## Differences in proximity partners between HTLV-1 Tax1c (Australian) and Tax1a in human Jurkat T-cells

An Australian genotype c Tax1 and the reference genotype a Tax1 were each fused to the BioID2 biotin ligase and expressed in Jurkat T-cells for 20 hours with biotin. Biotinylated neighbours were captured with streptavidin and compared between the two variants. Tax1a is known to gather at the Golgi apparatus, where it assembles an NF-κB-activating complex.

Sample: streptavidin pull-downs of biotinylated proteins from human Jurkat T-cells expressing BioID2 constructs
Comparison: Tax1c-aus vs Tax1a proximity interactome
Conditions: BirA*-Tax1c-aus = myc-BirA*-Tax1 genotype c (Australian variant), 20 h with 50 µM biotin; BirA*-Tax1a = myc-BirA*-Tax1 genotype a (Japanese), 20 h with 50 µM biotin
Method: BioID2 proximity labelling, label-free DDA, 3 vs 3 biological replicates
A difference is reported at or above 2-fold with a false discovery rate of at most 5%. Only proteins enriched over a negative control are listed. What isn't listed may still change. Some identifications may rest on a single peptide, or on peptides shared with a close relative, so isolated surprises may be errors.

Of 2946 proteins compared, 64 were higher and 65 lower in “BirA*-Tax1c-aus” than in “BirA*-Tax1a”.

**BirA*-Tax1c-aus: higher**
symbol,protein,factor,replicates_agreeing,q
ZNRF3,E3 ubiquitin-protein ligase ZNRF3,16×,3/3,0.003
RBM45,RNA-binding protein 45,15×,3/3,0.04
RBM23,Probable RNA-binding protein 23,8.9×,3/3,0.002
EXOSC5,Exosome complex component RRP46,6.6×,3/3,0.04
CCDC12,Coiled-coil domain-containing protein 12,6.5×,3/3,0.009
GORASP2,Golgi reassembly-stacking protein 2,4.9×,3/3,0.02
RAD51AP1,RAD51-associated protein 1,4.8×,3/3,0.002
HDGF,Hepatoma-derived growth factor,4.4×,3/3,0.0009
ZNF330,Zinc finger protein 330,3.6×,3/3,0.005
CCNB1,G2/mitotic-specific cyclin-B1,3.5×,3/3,0.03
BORCS7,BLOC-1-related complex subunit 7,3.3×,3/3,0.04
CUL5,Cullin-5,3.2×,3/3,0.04
KBTBD3,Kelch repeat and BTB domain-containing protein 3,3.1×,3/3,0.002
RTF2,Replication termination factor 2,3.1×,3/3,0.003
KPNA3,Importin subunit alpha-4,3.1×,3/3,0.003
RBBP6,E3 ubiquitin-protein ligase RBBP6,3×,3/3,0.002
PTBP1,Polypyrimidine tract-binding protein 1,3×,3/3,0.003
DNAAF11,Dynein axonemal assembly factor 11,2.9×,3/3,0.006
MBIP,MAP3K12-binding inhibitory protein 1,2.9×,3/3,0.002
TBCB,Tubulin-folding cofactor B,2.9×,3/3,0.002
UTRN,Utrophin,2.9×,3/3,0.01
SYNE1,Nesprin-1,2.8×,3/3,0.002
CELF2,CUGBP Elav-like family member 2,2.8×,3/3,0.02
ANP32E,Acidic leucine-rich nuclear phosphoprotein 32 family member E,2.7×,3/3,0.02
PSMD4,26S proteasome non-ATPase regulatory subunit 4,2.7×,3/3,0.01
YY1,Transcriptional repressor protein YY1,2.7×,3/3,0.009
PBK,Lymphokine-activated killer T-cell-originated protein kinase,2.7×,3/3,0.03
CHPF,Chondroitin sulfate synthase 2,2.6×,3/3,0.01
HSPE1,"10 kDa heat shock protein, mitochondrial",2.6×,3/3,0.03
NME1,Nucleoside diphosphate kinase A,2.5×,3/3,0.03
EIF4EBP1,Eukaryotic translation initiation factor 4E-binding protein 1,2.5×,3/3,0.007
ZBTB33,Transcriptional regulator Kaiso,2.5×,3/3,0.01
EXOSC8,Exosome complex component RRP43,2.5×,3/3,0.005
ZFAND1,AN1-type zinc finger protein 1,2.5×,3/3,0.02
NUDCD3,NudC domain-containing protein 3,2.4×,3/3,0.01
TCF7L2,Transcription factor 7-like 2,2.3×,3/3,0.05
CREB1,Cyclic AMP-responsive element-binding protein 1,2.3×,3/3,0.03
WDFY1,WD repeat and FYVE domain-containing protein 1,2.3×,3/3,0.03
NME2,Nucleoside diphosphate kinase B,2.3×,3/3,0.02
PQBP1,Polyglutamine-binding protein 1,2.3×,3/3,0.01
U2AF2,Splicing factor U2AF 65 kDa subunit,2.3×,3/3,0.01
CARHSP1,Calcium-regulated heat-stable protein 1,2.2×,3/3,0.01
CUEDC2,CUE domain-containing protein 2,2.2×,3/3,0.03
HNRNPUL1,Heterogeneous nuclear ribonucleoprotein U-like protein 1,2.1×,3/3,0.02
HNRNPR,Heterogeneous nuclear ribonucleoprotein R,2.1×,3/3,0.04
HNRNPL,Heterogeneous nuclear ribonucleoprotein L,2.1×,3/3,0.02
RRP9,U3 small nucleolar RNA-interacting protein 2,2.1×,3/3,0.04
RTRAF,"RNA transcription, translation and transport factor protein",2.1×,3/3,0.02
PPA2,"Inorganic pyrophosphatase 2, mitochondrial",2×,3/3,0.02
TLR2,Toll-like receptor 2,2×,3/3,0.05

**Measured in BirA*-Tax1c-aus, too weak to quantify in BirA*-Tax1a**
symbol,protein,replicates_detected
RBIS,Ribosomal biogenesis factor,3/3
S100A4,Protein S100-A4,3/3
THG1L,Probable tRNA(His) guanylyltransferase,3/3
POLR2I,DNA-directed RNA polymerase II subunit RPB9,3/3
OXR1,Oxidation resistance protein 1,3/3
BABAM1,BRISC and BRCA1-A complex member 1,3/3
GABARAPL2,Gamma-aminobutyric acid receptor-associated protein-like 2,3/3
CORO1B,Coronin-1B,3/3
MZT2A,Mitotic-spindle organizing protein 2A,3/3
POLR2E,"DNA-directed RNA polymerases I, II, and III subunit RPABC1",3/3
USP1,Ubiquitin carboxyl-terminal hydrolase 1,3/3
ZC3H6,Zinc finger CCCH domain-containing protein 6,3/3
RBPJ,Recombining binding protein suppressor of hairless,3/3
NRIP1,Nuclear receptor-interacting protein 1,3/3

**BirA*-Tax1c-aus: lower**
gene,description,factor,replicates_agreeing,q
LGALS8,Galectin-8,180×,3/3,1e-06
GOLGB1,Golgin subfamily B member 1,32×,3/3,0.002
PGM2L1,"Glucose 1,6-bisphosphate synthase",30×,3/3,0.001
ITPK1,Inositol-tetrakisphosphate 1-kinase,30×,2/2,0.0004
MDM1,Nuclear protein MDM1,15×,3/3,0.0004
PIBF1,Progesterone-induced-blocking factor 1,8.2×,3/3,0.0005
GCC2,GRIP and coiled-coil domain-containing protein 2,8.2×,2/2,0.006
RPS18,Small ribosomal subunit protein uS13,7.1×,2/2,0.003
PNPT1,"Polyribonucleotide nucleotidyltransferase 1, mitochondrial",7×,3/3,0.002
CENPF,Centromere protein F,6.5×,3/3,0.03
ZFYVE1,Zinc finger FYVE domain-containing protein 1,6×,3/3,0.01
POLDIP3,Polymerase delta-interacting protein 3,5.5×,3/3,0.001
ZFP36,mRNA decay activator protein ZFP36,5.4×,3/3,0.01
VIM,Vimentin,4.7×,3/3,0.0004
WRN,Bifunctional 3'-5' exonuclease/ATP-dependent helicase WRN,4.5×,3/3,0.002
RBM3,RNA-binding protein 3,4.4×,2/2,0.02
PDIA4,Protein disulfide-isomerase A4,4.3×,3/3,0.003
FBXL19,F-box/LRR-repeat protein 19,4.2×,3/3,0.005
SPICE1,Spindle and centriole-associated protein 1,4×,3/3,0.01
SECISBP2,Selenocysteine insertion sequence-binding protein 2,3.9×,3/3,0.002
SNAPC4,snRNA-activating protein complex subunit 4,3.6×,3/3,0.005
FDPS,Farnesyl pyrophosphate synthase,3.2×,3/3,0.03
SCNM1,Sodium channel modifier 1,3.2×,3/3,0.003
SLX9,Ribosome biogenesis protein SLX9 homolog,3.2×,3/3,0.05
GNG7,Guanine nucleotide-binding protein G(I)/G(S)/G(O) subunit gamma-7,3.1×,3/3,0.01
PRIM1,DNA primase small subunit,3×,3/3,0.01
ZNF804A,Zinc finger protein 804A,3×,3/3,0.02
HSP90B1,Endoplasmin,3×,3/3,0.02
NDUFA13,NADH dehydrogenase [ubiquinone] 1 alpha subcomplex subunit 13,3×,3/3,0.03
AUNIP,Aurora kinase A- and ninein-interacting protein,3×,3/3,0.02
ZNF93,Zinc finger protein 93,2.9×,3/3,0.03
ATF7IP,Activating transcription factor 7-interacting protein 1,2.9×,3/3,0.002
BCL10,B-cell lymphoma/leukemia 10,2.8×,3/3,0.02
RTCB,RNA-splicing ligase RtcB homolog,2.8×,3/3,0.02
PTPN22,Tyrosine-protein phosphatase non-receptor type 22,2.6×,3/3,0.05
METTL14,N(6)-adenosine-methyltransferase non-catalytic subunit METTL14,2.5×,3/3,0.02
MARCHF7,E3 ubiquitin-protein ligase MARCHF7,2.4×,2/2,0.05
FAM98B,Protein FAM98B,2.4×,3/3,0.04
TAX1BP1,Tax1-binding protein 1,2.3×,3/3,0.03
SKIL,Ski-like protein,2.3×,3/3,0.02
UTP11,Probable U3 small nucleolar RNA-associated protein 11,2.3×,3/3,0.02
CEP295,Centrosomal protein of 295 kDa,2.3×,3/3,0.02
UTP6,U3 small nucleolar RNA-associated protein 6 homolog,2.2×,3/3,0.009
CEP63,Centrosomal protein of 63 kDa,2.2×,3/3,0.02
EIF3H,Eukaryotic translation initiation factor 3 subunit H,2.2×,3/3,0.02
GAR1,H/ACA ribonucleoprotein complex subunit 1,2.2×,3/3,0.02
DTL,Denticleless protein homolog,2.2×,3/3,0.02
NBR1,Next to BRCA1 gene 1 protein,2.1×,3/3,0.03
UBA52,Ubiquitin-ribosomal protein eL40 fusion protein,2.1×,3/3,0.002
CEP57,Centrosomal protein of 57 kDa,2×,3/3,0.02
LMNB2,Lamin-B2,2×,3/3,0.04
MCM10,Protein MCM10 homolog,2×,3/3,0.01
PCLAF,PCNA-associated factor,2×,3/3,0.04
SMARCE1,SWI/SNF-related matrix-associated actin-dependent regulator of chromatin subfamily E member 1,2×,3/3,0.03
SNRPB,Small nuclear ribonucleoprotein-associated proteins B and B',2×,3/3,0.01

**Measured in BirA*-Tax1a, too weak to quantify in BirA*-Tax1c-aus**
gene,protein_name,replicates_detected
MAPK1IP1L,MAPK-interacting and spindle-stabilizing protein-like,3/3
BTG1,Protein BTG1,3/3
CCDC158,Coiled-coil domain-containing protein 158,3/3
RRP7BP,Putative ribosomal RNA-processing protein 7 homolog B,3/3
PRKRIP1,PRKR-interacting protein 1,3/3
COX19,Cytochrome c oxidase assembly protein COX19,3/3
C8orf33,UPF0488 protein C8orf33,3/3
POLB,DNA polymerase beta,3/3
KLF5,Krueppel-like factor 5,3/3
CNP,"2',3'-cyclic-nucleotide 3'-phosphodiesterase",3/3

Galectin-8 is labelled far less by the Australian variant, as are the Golgi tethers giantin (GOLGB1) and GCC2. This fits weaker association with the Golgi, although the stacking protein GORASP2 is higher. Among the proteins labelled more strongly, the E3 ligase ZNRF3 and the RNA-binding proteins RBM45 and RBM23 stand out.